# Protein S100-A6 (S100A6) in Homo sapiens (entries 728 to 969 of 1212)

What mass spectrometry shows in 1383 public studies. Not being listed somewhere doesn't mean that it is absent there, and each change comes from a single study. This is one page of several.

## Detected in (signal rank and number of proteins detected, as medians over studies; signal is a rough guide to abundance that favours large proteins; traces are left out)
• giant cell tumor of bone cells	no. 2900 of 7000 (1 study)
• iris	no. 1800 of 2800 (1 study)
• embryoid bodies	no. 3400 of 9000 (1 study)
• Ishikawa cells	no. 2600 of 5400 (2 studies, 1200 to 4100)
• hepatic progenitor cells	no. 2100 of 3400 (1 study)
• pleura	no. 2700 of 5500 (1 study)
• acute myeloid leukemia cells	no. 2500 of 4300 (1 study)
• hepatocytes	no. 2400 of 3700 (2 studies, 1800 to 3000)
• Huh7 cells (Homo sapiens with SARS coronavirus)	no. 3200 of 6500 (1 study)
• SIG-M5 cells	no. 3000 of 5800 (1 study)
• SCaBER cells	no. 3000 of 5400 (1 study)
• K562 cells	no. 3200 of 5600 (8 studies, middle half 1400 to 3600)
• T2 cells	no. 2900 of 4700 (1 study)
• OPM-2 cells	no. 3800 of 8100 (1 study)
• HepAD38 cells	no. 2800 of 4400 (1 study)
• KURAMOCHI cells	no. 3100 of 5100 (1 study)
• iPSC-derived retinal pigment epithelium	no. 3900 of 7600 (1 study)
• induced pluripotent stem cells	no. 4300 of 8800 (2 studies, 3500 to 5100)
• bladder cancer cell lines	no. 3300 of 4900 (1 study)
• H9 embryonic stem cells	no. 3200 of 4600 (1 study)
• lentoid bodies	no. 4400 of 8700 (1 study)
• MAST109 cells	no. 4500 of 8700 (1 study)
• retinal pigment epithelium	no. 4100 of 7100 (1 study)
• Huh7 cells (Homo sapiens with MERS coronavirus)	no. 4100 of 6900 (1 study)
• Ewing sarcoma xenograft tumors (Homo sapiens with Mus musculus)	no. 3700 of 5600 (1 study)
• KBM-7 cells	no. 4400 of 7500 (1 study)
• ME-1 cells	no. 3900 of 5800 (1 study)
• osteosarcoma cells	no. 4500 of 7100 (1 study)

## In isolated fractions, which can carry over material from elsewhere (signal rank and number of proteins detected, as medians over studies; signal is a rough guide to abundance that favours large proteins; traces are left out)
• MDA-MB-231 cells, cytosol	no. 1 of 4200 (1 study)
• lung, soluble fraction	no. 3 of 2300 (1 study)
• MDA-MB-231 cells, membranes	no. 7 of 4300 (1 study)
• MCF10A cells, extracellular vesicles	no. 8 of 1300 (2 studies, 7 to 9)
• foreskin fibroblasts, cytoplasm	no. 17 of 5900 (1 study)
• ARPE-19 cells, extracellular vesicles	no. 11 of 1700 (1 study)
• vascular smooth muscle cells, extracellular vesicles	no. 17 of 3900 (1 study)
• AGS cells, extracellular vesicles	no. 13 of 1400 (1 study)
• monocyte-derived macrophages, culture medium	no. 12 of 930 (1 study)
• neutrophils, cytosol	no. 16 of 1500 (1 study)
• AGS cells, extracellular vesicles (Homo sapiens with Helicobacter pylori)	no. 17 of 1600 (1 study)
• 16HBE14o- cells, microvesicles (Homo sapiens with Mycobacteroides abscessus)	no. 40 of 4500 (1 study)
• 16HBE14o- cells, microvesicles	no. 37 of 3800 (1 study)
• endothelial cell-pericyte junctions, cell-cell junctions	no. 16 of 630 (1 study)
• BxPC-3 cells, culture medium	no. 35 of 2600 (1 study)
• endothelial cells, soluble fraction	no. 16 of 530 (1 study)
• mesenchymal stromal cells, extracellular vesicles	no. 33 of 2200 (1 study)
• MIA PaCa-2 cells, culture medium	no. 38 of 2500 (3 studies, 33 to 180)
• brain microvascular endothelial cells, culture medium	no. 31 of 1700 (1 study)
• HCT116 cells, cytoplasm	no. 43 of 3200 (1 study)
• LoVo cells, extracellular vesicles	no. 34 of 2000 (1 study)
• mesenchymal stem cells, culture medium	no. 24 of 950 (1 study)
• DOK cells, migrasomes	no. 39 of 2300 (1 study)
• BEAS-2B cells, cytoplasm	no. 53 of 3800 (1 study)
• amniotic epithelial cells, culture medium	no. 26 of 890 (1 study)
• pancreatic stellate cells, culture medium	no. 40 of 2100 (1 study)
• THP-1 macrophages, culture medium	no. 29 of 1100 (2 studies, 22 to 36)
• pancreatic cancer cell lines, nucleus	no. 49 of 2800 (1 study)
• RL95-2 cells, extracellular vesicles	no. 41 of 1400 (1 study)
• appendix, lysosome-enriched fraction	no. 51 of 2100 (1 study)
• pancreatic cancer cells, culture medium	no. 41 of 1300 (1 study)
• MEG-01 cells, secretome	no. 58 of 2300 (1 study)
• myotubes, culture medium	no. 66 of 2500 (1 study)
• BJ fibroblasts, protein aggregates	no. 53 of 1500 (1 study)
• HS-5 cells, culture medium	no. 60 of 1900 (1 study)
• HT-29 cells, culture medium	no. 66 of 2200 (1 study)
• A549 cells, cytosol	no. 22 of 210 (1 study)
• virions (Human betaherpesvirus 5 with Homo sapiens)	no. 83 of 2800 (1 study)
• HCT116 cells, membranes	no. 98 of 3800 (1 study)
• MDA-MB-231 cells, nucleus	no. 110 of 4600 (1 study)
• lung, extracellular vesicles	no. 69 of 1800 (1 study)
• LoVo cells, culture medium	no. 77 of 2100 (1 study)
• pancreatic ductal adenocarcinoma cells, secretome	no. 98 of 3100 (1 study)
• pancreatic cancer stem cells, culture medium	no. 66 of 1400 (1 study)
• A549 cells, cytosol (Homo sapiens with Influenza A virus)	no. 28 of 240 (1 study)
• pancreatic cancer cell lines, cell surface	no. 110 of 3600 (1 study)
• IMR-90 cells, insoluble fraction	no. 160 of 7300 (1 study)
• ASC52telo cells, extracellular vesicles	no. 120 of 3700 (1 study)
• dental pulp stem cells, culture medium	no. 95 of 2300 (1 study)
• Capan-2 cells, culture medium	no. 48 of 560 (1 study)
• neutrophils, culture medium	no. 14 of 45 (1 study)
• brain microvascular endothelial cells, extracellular vesicles	no. 82 of 1500 (3 studies, 44 to 140)
• adipose-derived mesenchymal stromal cells, culture medium	no. 130 of 3700 (2 studies, 49 to 210)
• HT-29 cells, extracellular vesicles	no. 100 of 2300 (1 study)
• breast adipose tissue, extracellular vesicles	no. 100 of 2300 (1 study)
• fibroblasts, mitochondria-enriched membranes	no. 120 of 3100 (1 study)
• SK-MEL-147 cells, extracellular vesicles	no. 50 of 500 (1 study)
• HBEC3-KT cells, culture medium	no. 48 of 460 (1 study)
• bronchial epithelial cells, mucus	no. 150 of 4000 (1 study)
• SW480 cells, culture medium	no. 140 of 3700 (2 studies, 88 to 200)
• fibroblasts, virions (human cytomegalovirus with Homo sapiens)	no. 48 of 400 (1 study)
• neutrophils, neutrophil extracellular traps	no. 61 of 640 (1 study)
• LS1034 cells, culture medium	no. 190 of 5700 (1 study)
• stromal vascular fraction, extracellular vesicles	no. 50 of 390 (1 study)
• C91/PL cells, virions (Homo sapiens with Human T-lymphotropic virus 1)	no. 120 of 2100 (1 study)
• A549 cells, culture medium	no. 140 of 2900 (2 studies, 16 to 270)
• glioma cells, extracellular vesicles	no. 88 of 980 (1 study)
• articular cartilage explants, culture medium	no. 60 of 460 (1 study)
• stem cells from human exfoliated deciduous teeth, culture medium	no. 140 of 2100 (1 study)
• HBEC34-KT cells, culture medium	no. 110 of 1400 (1 study)
• BxPC-3 cells, extracellular vesicles (Homo sapiens with Rattus norvegicus)	no. 95 of 960 (1 study)
• hippocampus, lysis buffer extract	no. 200 of 4300 (1 study)
• bone marrow mesenchymal stromal cells, culture medium	no. 140 of 1900 (1 study)
• saliva, extracellular vesicles	no. 110 of 1100 (1 study)
• H3255 cells, culture medium	no. 92 of 840 (1 study)
• dermal fibroblasts, microfibrils	no. 53 of 270 (1 study)
• umbilical vein endothelial cells, mitochondria (Homo sapiens with Acinetobacter baumannii)	no. 160 of 2600 (1 study)
• nasal epithelial cells, mucus	no. 210 of 4000 (1 study)
• 16HBE14o- cells, extracellular vesicles	no. 96 of 830 (1 study)
• HCA2 fibroblasts, cytosol	no. 58 of 300 (1 study)
• fibroblasts, cytosol	no. 260 of 6100 (1 study)
• prostate cancer cells, culture medium	no. 200 of 3600 (2 studies, 28 to 380)
• HCT116 cells, culture medium	no. 170 of 2400 (2 studies, 92 to 240)
• N/TERT keratinocytes, cell surface	no. 180 of 2800 (1 study)
• urine, extracellular vesicles	no. 140 of 1700 (7 studies, 25 to 200)
• endometrial tumor, extracellular vesicles	no. 100 of 900 (1 study)
• amniotic mesenchymal stem cells, culture medium	no. 110 of 970 (1 study)
• U937 cells, culture medium	no. 160 of 2100 (1 study)
• PC-3 cells, extracellular vesicles	no. 100 of 830 (2 studies, 98 to 110)
• MDA-MB-231 cells, culture medium	no. 190 of 2700 (3 studies, 7 to 740)
• fibroblasts, cytosol (Homo sapiens with Murine respirovirus)	no. 280 of 5900 (1 study)
• COLO 205 cells, culture medium	no. 180 of 2200 (1 study)
• lung cancer cell lines, culture medium	no. 240 of 4100 (1 study)
• MDA-MB-231 cells, extracellular vesicles	no. 160 of 1800 (7 studies, 3 to 250)
• ARPE-19 cells, late endosomes	no. 190 of 2400 (1 study)
• KM12L4a cells, culture medium	no. 200 of 2700 (1 study)
• bone marrow mesenchymal stem cells, culture medium	no. 110 of 760 (2 studies, 38 to 180)
• colorectal cancer cell lines, culture medium	no. 250 of 4100 (1 study)
• palmar fascia, decellularized extracellular matrix	no. 84 of 430 (1 study)
• pancreatic cancer cell lines, culture medium	no. 230 of 2900 (2 studies, 150 to 300)
• amniotic fluid, extracellular vesicles	no. 240 of 3400 (3 studies, 33 to 690)
• IGR37 cells, insoluble secretome fraction	no. 86 of 420 (1 study)
• brain microvascular endothelial cells, extracellular vesicles (Homo sapiens with Escherichia coli)	no. 150 of 1200 (1 study)
• NCI-H358 cells in decellularized lung scaffold, extracellular matrix extract (Homo sapiens with Rattus norvegicus)	no. 240 of 3000 (1 study)
• MIA PaCa-2 cells, soluble fraction	no. 200 of 2000 (1 study)
• BxPC-3 cells, extracellular vesicles	no. 280 of 3600 (2 studies, 66 to 490)
• ARPE-19 cells, early endosomes	no. 240 of 2600 (1 study)
• SHEP21N cells, membranes	no. 280 of 3200 (1 study)
• iPSC-derived cardiac fibroblast matrix, decellularized extracellular matrix	no. 370 of 5700 (1 study)
• CD14+ monocytes, cell surface	no. 110 of 500 (1 study)
• keratinocytes, culture medium	no. 200 of 1600 (1 study)
• carotid atherosclerotic plaque, extracellular vesicles	no. 150 of 900 (1 study)
• platelets, secretome	no. 220 of 1900 (1 study)
• atherosclerotic plaque, culture medium	no. 120 of 470 (1 study)
• adipocytes, culture medium	no. 210 of 1600 (1 study)
• skin fibroblasts, extracellular vesicles	no. 130 of 520 (1 study)
• metastatic melanoma tissue, extracellular vesicles	no. 440 of 6000 (1 study)
• breast cancer bone metastatic cells, Dact1 condensates	no. 190 of 1100 (1 study)
• PANC-1 cells, culture medium	no. 240 of 1600 (3 studies, 71 to 400)
• amniotic fluid, depleted of abundant proteins (Homo sapiens with Human cytomegalovirus)	no. 180 of 960 (1 study)
• MHCCLM3 cells, extracellular vesicles	no. 230 of 1500 (1 study)
• HCC4006 cells, culture medium	no. 180 of 850 (1 study)
• blood serum, depleted of abundant proteins	no. 160 of 740 (2 studies, 100 to 230)
• HCT116 cells, extracellular vesicles	no. 210 of 1200 (2 studies, 88 to 340)
• cancer-associated fibroblasts, culture medium	no. 390 of 4100 (1 study)
• MRC-5 cells, extracellular vesicles	no. 180 of 860 (2 studies, 140 to 220)
• retina, lysis buffer extract	no. 420 of 4400 (1 study)
• adipocytes, extracellular vesicles	no. 190 of 920 (1 study)
• aortic valve, extracellular vesicles	no. 190 of 900 (1 study)
• lung, insoluble fraction	no. 250 of 1400 (1 study)
• bronchoalveolar lavage fluid, depleted of abundant proteins	no. 280 of 1700 (1 study)
• ascites, extracellular vesicles	no. 280 of 1600 (2 studies, 130 to 440)
• HCT116 cells, nucleus	no. 390 of 3100 (2 studies, 73 to 710)
• RT4 cells, amyloid fraction	no. 260 of 1300 (1 study)
• SK-N-AS cells, plasma membrane	no. 480 of 4400 (1 study)
• circulating angiogenic cells, culture medium	no. 240 of 1100 (1 study)
• PANC-1 cells, extracellular vesicles	no. 380 of 2500 (1 study)
• HCT116 cells, mitochondria	no. 400 of 2700 (1 study)
• MIA PaCa-2 cells, membranes	no. 370 of 2300 (1 study)
• MCF7 cells, cytosol	no. 220 of 810 (1 study)
• 3D bone model, culture medium	no. 400 of 2300 (1 study)
• AsPC-1 cells, culture medium	no. 310 of 1300 (1 study)
• RKO cells, culture medium	no. 410 of 2200 (1 study)
• spinal cord, synaptoneurosomes	no. 650 of 5500 (1 study)
• RPE1 cells, DNA-protein cross-links	no. 410 of 2200 (1 study)
• blood plasma, depleted of abundant proteins	no. 380 of 1900 (4 studies, 120 to 720)
• colorectal cancer organoids, culture medium	no. 540 of 3700 (1 study)
• cardiac progenitor cells, extracellular vesicles	no. 290 of 1100 (1 study)
• iPSC-derived astrocytes, culture medium	no. 500 of 3100 (1 study)
• H2228 cells, culture medium	no. 330 of 1300 (1 study)
• glioblastoma cells, culture medium	no. 440 of 2400 (1 study)
• breast fibroblasts, extracellular vesicles	no. 420 of 1900 (1 study)
• IMR-90 cells, lysosomes	no. 350 of 1300 (1 study)
• HUVEC, extracellular matrix deposit	no. 400 of 1700 (1 study)
• retina, RIPA buffer extract	no. 670 of 4600 (1 study)
• COLO 205 cells, extracellular vesicles	no. 470 of 2100 (1 study)
• PLB-985 cells, extracellular vesicles (Homo sapiens with Aspergillus fumigatus)	no. 400 of 1500 (1 study)
• AC16 cells, extracellular vesicles	no. 460 of 2000 (1 study)
• PLB-985 cells, extracellular vesicles	no. 400 of 1500 (1 study)
• MHCC97L cells, extracellular vesicles	no. 400 of 1500 (1 study)
• skin, cellular extract	no. 400 of 1500 (1 study)
• WI-26 fibroblasts, culture medium	no. 480 of 2000 (1 study)
• engineered vascular tissue, soluble extract	no. 970 of 8100 (1 study)
• HF-TERT fibroblasts, cell surface (Homo sapiens with human cytomegalovirus)	no. 460 of 1700 (1 study)
• cerebrospinal fluid, bead-enriched fraction	no. 430 of 1500 (1 study)
• liver, RIPA-soluble fraction	no. 550 of 2200 (1 study)
• HPDE cells, culture medium	no. 520 of 2000 (1 study)
• MDA-MB-231 cells, sheddome supernatant	no. 540 of 2100 (1 study)
• hippocampus, RIPA buffer extract	no. 790 of 4200 (1 study)
• Caco-2 cells, culture medium	no. 560 of 2100 (2 studies, 520 to 600)
• KE-37 cells, centrosomes	no. 700 of 3000 (1 study)
• NCI-H358 tumoroids, extracellular matrix extract	no. 680 of 2500 (1 study)
• foreskin fibroblasts, nucleus	no. 920 of 4500 (1 study)
• myoblasts, membranes	no. 780 of 3000 (1 study)
• HUVEC, culture medium	no. 810 of 3100 (1 study)
• BEAS-2B cells, nucleus	no. 890 of 3600 (1 study)
• IMR-90 cells, soluble fraction	no. 1300 of 7100 (1 study)
• umbilical vein endothelial cells, mitochondria	no. 860 of 2900 (1 study)
• NB-EBC1 cells, plasma membrane	no. 1200 of 5000 (1 study)
• neuroblastoma xenograft, plasma membrane	no. 970 of 3300 (1 study)
• glioblastoma cells, mitochondria-associated membranes	no. 1600 of 7500 (1 study)
• angular gyrus, sarkosyl-insoluble fraction	no. 1200 of 4000 (1 study)
• cerebral cortex, microvessels	no. 1500 of 6100 (1 study)

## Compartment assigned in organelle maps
• cytosol	U2OS cells, NCI-H1568 cells, NCI-H1975 cells, NCI-H2009 cells, NCI-H727 cells, HFFF2 cells, SGBS preadipocytes, HaCaT cells, CFBE41o- cells, A549 cells
• cytoplasm	MRC-5 cells, fibroblasts, liver

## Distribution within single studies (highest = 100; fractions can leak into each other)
• thyroid cancer cells 100, pleura cancer cell lines 90, large intestine cancer cell lines 86, central nervous system cancer cell lines 83, down to bone cancer cell lines 17
• SK-BR-3 cells 100, HCC70 cells 52, HCC1937 cells 41, BT-549 cells 29, down to MCF7 cells 13
• SUM149PT cells 100, HCC1143 cells 79, MDA-MB-157 cells 76, HCC38 cells 66, down to MCF7 cells 18
• MDA-MB-231 cells 100, HCC1937 cells 72, MDA-MB-468 cells 40, SUM185PE cells 29, down to HCC1599 cells 15
• foreskin fibroblasts 100, embryoid bodies 7, induced pluripotent stem cells 6
• RKO cells 100, HT-29 cells 32, induced pluripotent stem cells 8
• foreskin fibroblasts 100, embryoid bodies 8, embryonic stem cells 7
• foreskin fibroblasts 100, embryoid bodies 11, embryonic stem cells 7
• T47D cells 100, HCC1937 cells 77, MDA-MB-415 cells 46, BT-20 cells 6, down to MCF7 cells 4
• subcutis 100, dermis 82, stratum corneum 68, epidermis 21
• SET-2 cells 100, UT-7 cells 92, THP-1 cells 54, Mono-Mac-6 cells 35, down to KG-1a cells 1
• A375 cells 100, RPMI-7951 cells 50, G-361 cells 22, SH-4 cells 11, down to SK-MEL-3 cells 1
• CCRF-CEM cells 100, CCRF-HSB-2 cells 94, PEER cells 88, MOLT-16 cells 86, down to COG-LL-319h cells 4
• TT cells 100, SU.86.86 cells 55, KYSE-270 cells 22, COR-L24 cells 1
• AsPC-1 cells 100, MIA PaCa-2 cells 49, Hs 766T cells 37, PL45 cells 33
• foreskin fibroblasts 100, 2102Ep cells 20, embryonic stem cells 1
• Caco-2 cells membranes 100, PNT2 cells membranes 40, SK-BR-3 cells membranes 35
• stromal vascular fraction 100, white adipose tissue 23
• RPE1 cells 100, HCT116 cells 82, U2OS cells 14, HEK293T cells 5
• SNU-387 cells 100, HuH-1 cells 11, HLE cells 10, PH5CH hepatocytes 5, down to PLC/PRF/5 cells 1
• BLM cells 100, NCI-H1975 cells 55, SK-MEL-2 cells 41, NCI-H2030 cells 40, down to K562 cells 1
• HPAC cells 100, PANC-1 cells 99, SW1990 cells 70, Panc 10.05 cells 62, down to MIA PaCa-2 cells 55
• SNU-387 cells 100, HuH-1 cells 12, HLE cells 10, PH5CM-LTb1 cells 5, down to PLC/PRF/5 cells 1
• NCI-H1437 cells culture medium 100, NCI-H1975 cells culture medium 71, NCI-H23 cells culture medium 41
• NBL-S cells 100, SH-SY5Y cells 36
• astrocytes 100, GIN31 cells 99, GIN8 cells 93
• GIN31 cells membranes 100, GIN8 cells membranes 82, astrocytes membranes 76, GIN28 cells membranes 26
• CaOV3 cells 100, SK-OV-3 cells 99, OVSAHO cells 29, JHOC-5 cells 22, down to IGROV1 cells 5
• red blood cells 100, reticulocytes 36, bone marrow reticulocytes 9